Title: TG 20:3_22:6_22:6

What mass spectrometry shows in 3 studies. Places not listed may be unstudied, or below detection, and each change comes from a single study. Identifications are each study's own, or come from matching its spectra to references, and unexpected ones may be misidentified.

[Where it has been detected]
liver (Mus musculus); 2 studies
skeletal muscle (Danio rerio); 1 study
kidney (Mus musculus); 1 study
testis (Mus musculus); 1 study

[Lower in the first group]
Fads2 knockout vs wild type — liver of 8-10 week old male C57BL/6J mice — 7.9-fold (n=3)
Fads2 knockout vs wild type — testis of 8-10 week old male C57BL/6J mice — 12-fold (n=3)